# Upk1b – Uroplakin-1b, Mus musculus

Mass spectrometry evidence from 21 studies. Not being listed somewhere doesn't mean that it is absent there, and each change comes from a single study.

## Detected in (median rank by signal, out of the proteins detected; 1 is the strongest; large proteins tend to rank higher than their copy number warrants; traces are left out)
* cornea	#240 of 880 (1 study)
* cornea (Mus musculus with Homo sapiens)	#260 of 830 (1 study)
* tear fluid	#380 of 1300 (2 studies, 220 to 550)
* urine	#510 of 2000 (1 study)
* MEF cells	#940 of 5100 (1 study)
* trachea	#860 of 1300 (1 study)
* AML12 cells	#1900 of 5600 (2 studies, 1400 to 2500)
* lung fibroblasts	#2500 of 7100 (1 study)
* pericytes	#2500 of 5000 (1 study)
* visceral adipose tissue	#4500 of 8700 (1 study)
* microglia	#4100 of 6400 (2 studies, 3800 to 4500)
* lung	#5200 of 8400 (5 studies, 2500 to 5300)
* kidney	#5000 of 7500 (2 studies, 4700 to 5400)

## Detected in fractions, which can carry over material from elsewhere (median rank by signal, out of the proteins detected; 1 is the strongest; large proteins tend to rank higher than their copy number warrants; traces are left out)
* urinary bladder, integral membranes	#200 of 1800 (1 study)

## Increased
* quiescent primary lung fibroblasts from mice, grown to confluence in culture; 32 °C vs 37 °C, both in 350 mOsm/l medium: 1.6x (n=2)

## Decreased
* acutely isolated (CD11b MACS) microglia from mice; Cln3Δex7/8 homozygous vs control, at 12 months of age: 1.5x (n=4)
* cultured NG2-positive pericytes from mouse skin; siRNA knockdown vs negative control siRNA: 2x (n=3)
* tears of adult female mice; corneal abrasion (18 h) vs basal, in Pax6+/+ mice: 2.5x (n=5)
* tears of adult female mice; corneal abrasion (18 h) vs basal, in Pax6+/- mutant mice: 2.2x (n=5)
* tears of adult male mice; corneal abrasion (18 h) vs basal, in Pax6+/+ mice: 1.7x (n=5)
* tears of adult male mice; corneal abrasion (18 h) vs basal, in Pax6+/- mutant mice: 2.6x (n=5); this study has 2 more such comparisons